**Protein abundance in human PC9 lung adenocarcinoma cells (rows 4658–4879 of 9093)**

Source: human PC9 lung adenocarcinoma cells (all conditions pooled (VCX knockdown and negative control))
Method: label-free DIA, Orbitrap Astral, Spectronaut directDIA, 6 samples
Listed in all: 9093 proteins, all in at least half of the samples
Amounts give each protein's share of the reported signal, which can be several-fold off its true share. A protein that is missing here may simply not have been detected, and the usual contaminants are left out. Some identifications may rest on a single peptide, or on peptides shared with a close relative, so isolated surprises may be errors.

schlafen family member 5 (145580600): 26 ppm; electron transfer flavoprotein-ubiquinone oxidoreductase, mitochondrial precursor (119703746): 26 ppm; ankyrin repeat and zinc finger domain-containing protein 1 (109150435): 26 ppm; high affinity copper uptake protein 1 (4507015): 26 ppm; pyruvate dehydrogenase kinase, isozyme 3 isoform 1 precursor (215422338): 26 ppm; RNA/RNP complex-1-interacting phosphatase (205277447): 26 ppm; TP53-regulating kinase (41327715): 26 ppm; SAM domain and HD domain-containing protein 1 (38016914): 26 ppm; dual specificity mitogen-activated protein kinase kinase 4 (4506889): 26 ppm; ribose-5-phosphate isomerase-like (410171648): 26 ppm; ribonuclease P protein subunit p29 (5729986): 26 ppm; macrophage erythroblast attacher isoform 1 (62953131): 26 ppm; alpha-parvin (315583337): 26 ppm; rab GTPase-binding effector protein 1 isoform 1 (31377798): 26 ppm; WD repeat-containing protein 89 (384871679): 26 ppm; zinc finger protein 280C (24308171): 26 ppm; oxysterol-binding protein-related protein 2 isoform 2 (21450853): 26 ppm; leucine-rich repeat-containing protein 1 (95113664): 26 ppm; nuclear distribution protein nudE homolog 1 (221316642): 26 ppm; WW domain-containing adapter protein with coiled-coil isoform 1 (18379328): 26 ppm; WD repeat-containing protein 44 isoform 2 (296841073): 26 ppm; pleckstrin homology domain-containing family F member 1 (153791377): 26 ppm; ankyrin repeat and FYVE domain-containing protein 1 isoform 3 (384367970): 26 ppm.
WAP four-disulfide core domain protein 2 precursor (56699495): 26 ppm; GTP-binding protein 8 isoform 1 (56549685): 26 ppm; WASH complex subunit CCDC53 (7705622): 26 ppm; GRIP and coiled-coil domain-containing protein 2 (31563507): 26 ppm; TGF-beta-activated kinase 1 and MAP3K7-binding protein 1 isoform alpha (5174703): 26 ppm; pre-mRNA-splicing factor CWC25 homolog (8923271): 26 ppm; syntenin-2 isoform a (315139014): 26 ppm; telomerase Cajal body protein 1 (221136866): 26 ppm; zinc finger protein 706 (390979662): 26 ppm; anaphase-promoting complex subunit 4 (41327749): 26 ppm; SH2 domain-containing protein 4A isoform a (292658783): 26 ppm; protein O-glucosyltransferase 1 precursor (31982953): 26 ppm; tumor necrosis factor receptor superfamily member 10B isoform 1 precursor (224494019): 26 ppm; GTP-binding protein 1 (82546879): 26 ppm; AT-rich interactive domain-containing protein 1B isoform 1 (297139703): 26 ppm; obscurin-like protein 1 isoform 1 precursor (144226847): 26 ppm; methyltransferase-like protein 9 isoform 1 precursor (116014336): 26 ppm; MIP18 family protein FAM96A isoform a precursor (14149934): 26 ppm; protein Hook homolog 1 (7705415): 26 ppm; tetraspanin-1 (21264578): 26 ppm; tyrosine-protein kinase CSK (187475373): 26 ppm; acid sphingomyelinase-like phosphodiesterase 3b isoform 1 precursor (57242798): 26 ppm; protein sel-1 homolog 1 isoform 1 precursor (19923669): 26 ppm.
coiled-coil domain-containing protein 15 (144922720): 26 ppm; coiled-coil domain-containing protein 115 (21362050): 26 ppm; transcription factor SOX-13 (41406089): 26 ppm; RISC-loading complex subunit TARBP2 isoform a (19743840): 26 ppm; NADH dehydrogenase [ubiquinone] flavoprotein 3, mitochondrial isoform b precursor (48255926): 26 ppm; switch-associated protein 70 (93102364): 26 ppm; protein ACN9 homolog, mitochondrial precursor (9910180): 26 ppm; CAAX prenyl protease 2 isoform 1 (4826976): 26 ppm; probable ATP-dependent RNA helicase DDX31 isoform 1 (17505907): 26 ppm; RNA binding motif protein, X-linked-like-1 (242117971): 26 ppm; apoptosis-stimulating of p53 protein 2 isoform 1 (112799849): 25 ppm; endoplasmic reticulum mannosyl-oligosaccharide 1,2-alpha-mannosidase (218749883): 25 ppm; protein FAM177A1 isoform 2 (118498366): 25 ppm; solute carrier family 43 member 3 isoform 1 (499590025): 25 ppm; L-aminoadipate-semialdehyde dehydrogenase-phosphopantetheinyl transferase (20357568): 25 ppm; tRNA (guanine(10)-N2)-methyltransferase homolog (94420683): 25 ppm; interleukin-1 receptor accessory protein isoform 1 precursor (268840316): 25 ppm; STAM-binding protein (47132534): 25 ppm; collagen alpha-1(XX) chain precursor (112734845): 25 ppm; uncharacterized protein C12orf73 precursor (207438651): 25 ppm; zinc finger protein 687 (24308227): 25 ppm; rhomboid domain-containing protein 2 isoform a (94818790): 25 ppm; tropomodulin-1 (260763922): 25 ppm.
rho GTPase-activating protein 10 (50843948): 25 ppm; protein KRI1 homolog (145580615): 25 ppm; dual specificity protein phosphatase 3 (4758208): 25 ppm; synaptosomal-associated protein 29 (4759154): 25 ppm; zinc finger MYM-type protein 1 (113205089): 25 ppm; 1,2-dihydroxy-3-keto-5-methylthiopentene dioxygenase (171460928): 25 ppm; protein FAM50A (4758220): 25 ppm; E3 ubiquitin-protein ligase LRSAM1 isoform 2 (299758423): 25 ppm; cyclin-dependent kinase 8 (4502745): 25 ppm; laminin subunit alpha-4 isoform 1 precursor (380503843): 25 ppm; phospholipid scramblase 1 (10863877): 25 ppm; protein VAC14 homolog (39780552): 25 ppm; spastin isoform 1 (11875211): 25 ppm; plasma protease C1 inhibitor precursor (73858570): 25 ppm; dihydroxyacetone phosphate acyltransferase (7657134): 25 ppm; apoptotic chromatin condensation inducer in the nucleus isoform 3 (259906020): 25 ppm; unconventional myosin-XIX isoform 2 (254939537): 25 ppm; coiled-coil domain-containing protein 25 (108936950): 25 ppm; TP53RK-binding protein (7705590): 25 ppm; NK-tumor recognition protein (6631100): 25 ppm; ecto-NOX disulfide-thiol exchanger 2 isoform b (32528291): 25 ppm; U8 snoRNA-decapping enzyme isoform 2 (285026434): 25 ppm; zinc finger CCCH domain-containing protein 7A (27414497): 25 ppm.
coxsackievirus and adenovirus receptor isoform 1 precursor (4503173): 25 ppm; nmrA-like family domain-containing protein 1 (10190720): 25 ppm; non-structural maintenance of chromosomes element 4 homolog A isoform 1 (269846904): 25 ppm; conserved oligomeric Golgi complex subunit 8 (186928841): 25 ppm; histone acetyltransferase p300 (50345997): 25 ppm; bromodomain-containing protein 8 isoform 4 (256223315): 25 ppm; Krueppel-like factor 16 (13994287): 25 ppm; microtubule-associated serine/threonine-protein kinase 1 (45120119): 25 ppm; ribonuclease P protein subunit p14 (149192851): 25 ppm; zinc finger protein 281 (6912752): 25 ppm; signal transducer and activator of transcription 3 isoform 1 (21618340): 25 ppm; 3'-5' exoribonuclease 1 (31543184): 25 ppm; autophagy-related protein 13 isoform 1 (326806954): 25 ppm; zinc fingers and homeoboxes protein 2 (7662342): 25 ppm; complement C3 precursor (115298678): 25 ppm; protein strawberry notch homolog 1 isoform 2 (269846807): 25 ppm; RNA pseudouridylate synthase domain-containing protein 2 (23308689): 25 ppm; nuclear speckle splicing regulatory protein 1 isoform 1 (14149807): 25 ppm; OTU domain-containing protein 4 isoform 3 (156630992): 25 ppm; uncharacterized protein C20orf112 isoform 1 (378404903): 25 ppm; cdc42-interacting protein 4 (11342676): 25 ppm; dihydrofolate reductase (4503323): 25 ppm; AT-rich interactive domain-containing protein 2 (56549668): 25 ppm.
RING finger protein 113A (5902158): 25 ppm; transmembrane protein 238 (299782483): 25 ppm; NAD-dependent protein deacetylase sirtuin-1 isoform a (7657575): 25 ppm; MAP kinase-activating death domain protein isoform h (209571517): 25 ppm; lysophosphatidic acid phosphatase type 6-like isoform 1 (410171432): 25 ppm; PCTP-like protein (116812600): 25 ppm; CTP synthase 2 (221316689): 25 ppm; multiple PDZ domain protein isoform 1 (148746189): 25 ppm; histone H1.1 (4885373): 25 ppm; DNA-directed RNA polymerase, mitochondrial precursor (110618253): 25 ppm; leucine-rich repeat and calponin homology domain-containing protein 4 (30181233): 25 ppm; grancalcin (6912388): 25 ppm; putative ribosomal RNA methyltransferase 2 (7019377): 25 ppm; interleukin-1 receptor-associated kinase 1 isoform 1 (68800243): 25 ppm; F-box/LRR-repeat protein 6 isoform 1 (16306576): 25 ppm; heterogeneous nuclear ribonucleoprotein C-like 1-like (410171180): 25 ppm; synaptopodin isoform A (40353727): 25 ppm; cpG-binding protein isoform 2 (156142180): 25 ppm; uncharacterized protein LOC100287171 (410172398): 24 ppm; centrin-2 (4757902): 24 ppm; coiled-coil-helix-coiled-coil-helix domain-containing protein 10, mitochondrial precursor (47497976): 24 ppm; late secretory pathway protein AVL9 homolog (57529131): 24 ppm; serine/threonine-protein kinase PAK 4 isoform 1 (62422557): 24 ppm.
cyclic AMP-dependent transcription factor ATF-7 isoform 3 (194239643): 24 ppm; guanylate-binding protein 6 (157671915): 24 ppm; hydroxyacylglutathione hydrolase, mitochondrial isoform 1 precursor (94538322): 24 ppm; ELL-associated factor 1 (38569495): 24 ppm; heparan-sulfate 6-O-sulfotransferase 2 isoform L (116295256): 24 ppm; pre-mRNA cleavage complex 2 protein Pcf11 (33620745): 24 ppm; uncharacterized protein C19orf52 (24308410): 24 ppm; sentrin-specific protease 1 (390131988): 24 ppm; MAPK-interacting and spindle-stabilizing protein-like (21389357): 24 ppm; zinc finger FYVE domain-containing protein 16 (157426866): 24 ppm; putative E3 ubiquitin-protein ligase UBR7 (154426322): 24 ppm; diphosphomevalonate decarboxylase (4505289): 24 ppm; cyclin-dependent kinase 4 inhibitor C (17981699): 24 ppm; gamma-adducin isoform b (62912453): 24 ppm; probable peptidyl-tRNA hydrolase (50897284): 24 ppm; trimethyllysine dioxygenase, mitochondrial isoform 1 precursor (8922625): 24 ppm; breast cancer anti-estrogen resistance protein 3 isoform 1 (387157909): 24 ppm; calcium and integrin-binding protein 1 isoform b (163644313): 24 ppm; tRNA-dihydrouridine(47) synthase (239788462): 24 ppm; cell division cycle protein 123 homolog (221316620): 24 ppm; dolichyl pyrophosphate Man9GlcNAc2 alpha-1,3-glucosyltransferase precursor (38026892): 24 ppm; tubulin-specific chaperone E (118442828): 24 ppm; protein RTF2 homolog (193788722): 24 ppm.
ras GTPase-activating protein nGAP isoform 1 (4758808): 24 ppm; N-acylneuraminate-9-phosphatase (23308749): 24 ppm; DNA-directed RNA polymerase III subunit RPC3 (21359969): 24 ppm; lys-63-specific deubiquitinase BRCC36 isoform 1 (13236583): 24 ppm; protein CutA isoform 2 precursor (62526024): 24 ppm; signal-induced proliferation-associated 1-like protein 3 (71143119): 24 ppm; protein tyrosine phosphatase type IVA 1 (4506283): 24 ppm; lysine-specific demethylase 4A (98986459): 24 ppm; armadillo repeat-containing protein 6 isoform 2 (15529984): 24 ppm; breast cancer type 1 susceptibility protein isoform 2 (237681119): 24 ppm; putative sodium-coupled neutral amino acid transporter 10 isoform a (83921602): 24 ppm; V-type proton ATPase 116 kDa subunit a isoform 3 isoform a (19924145): 24 ppm; protein FAM133B isoform 2 (91206454): 24 ppm; ral GTPase-activating protein subunit beta (34787409): 24 ppm; vacuolar protein sorting-associated protein 18 homolog (17978485): 24 ppm; beta-1,3-galactosyltransferase 6 (116268097): 24 ppm; immunoglobulin superfamily member 3 isoform 2 precursor (55953135): 24 ppm; ras-related protein Rab-20 (8923401): 24 ppm; sodium-dependent multivitamin transporter (256985183): 24 ppm; probable tRNA(His) guanylyltransferase (89242148): 24 ppm; A-kinase anchor protein 13 isoform 2 (21493029): 24 ppm; fibronectin isoform 3 preproprotein (16933542): 24 ppm; cytospin-A isoform 1 (513788261): 24 ppm.
zinc finger protein 114 (23957700): 24 ppm; nuclear factor related to kappa-B-binding protein isoform 1 (219802034): 24 ppm; transmembrane protein 41B isoform 1 (66392190): 24 ppm; nucleolysin TIAR isoform 1 (4507499): 24 ppm; rab11 family-interacting protein 5 (24308075): 24 ppm; probable methyltransferase-like protein 15 isoform 1 (165377209): 24 ppm; phosphoacetylglucosamine mutase isoform 4 (315707010): 24 ppm; 1-acyl-sn-glycerol-3-phosphate acyltransferase gamma (83267874): 24 ppm; TBC1 domain family member 24 isoform 1 (312283691): 24 ppm; E3 ubiquitin-protein ligase TRIM56 (30794216): 24 ppm; neurogenic locus notch homolog protein 2 isoform 1 preproprotein (24041035): 24 ppm; complement C1q tumor necrosis factor-related protein 6 (32967300): 24 ppm; calcium-binding protein 39-like (118766350): 24 ppm; transmembrane protein 160 precursor (8923477): 24 ppm; poly(A) RNA polymerase, mitochondrial precursor (190194365): 24 ppm; 2-methoxy-6-polyprenyl-1,4-benzoquinol methylase, mitochondrial precursor (116063536): 24 ppm; POTE ankyrin domain family member I (475808427): 24 ppm; DNA dC-_dU-editing enzyme APOBEC-3F isoform a (22907044): 24 ppm; cysteine-rich protein 1 (4503047): 24 ppm; sortilin-related receptor preproprotein (4507157): 24 ppm; ribulose-phosphate 3-epimerase isoform 1 (40385883): 24 ppm; DCN1-like protein 5 (14150015): 24 ppm; SH3 domain-containing protein 19 isoform 1 (193083141): 24 ppm.
transmembrane protein 69 (118918409): 24 ppm; cAMP-dependent protein kinase catalytic subunit alpha isoform 1 (4506055): 24 ppm; probable G-protein coupled receptor 110 isoform 1 precursor (61743940): 24 ppm; neuroblastoma-amplified sequence (41393547): 24 ppm; phosphatidylinositol 4-phosphate 5-kinase type-1 beta isoform 2 (4505817): 24 ppm, detected in 4 of 6; probable E3 ubiquitin-protein ligase TRIM8 (148596968): 24 ppm; LIM domain-containing protein ajuba isoform 1 (14249622): 24 ppm; brefeldin A-inhibited guanine nucleotide-exchange protein 1 (51479145): 24 ppm; transient receptor potential cation channel subfamily M member 4 isoform 1 (21314671): 24 ppm; ubiquitin carboxyl-terminal hydrolase 13 (215598688): 24 ppm; DDB1- and CUL4-associated factor 4 isoform 4 (254553450): 24 ppm; LSM domain-containing protein 1 precursor (40254988): 24 ppm; upstream stimulatory factor 2 isoform 1 (4507847): 24 ppm; mediator of RNA polymerase II transcription subunit 8 isoform 3 (155030190): 24 ppm; ras-related protein Rab-11A isoform 1 (4758984): 24 ppm.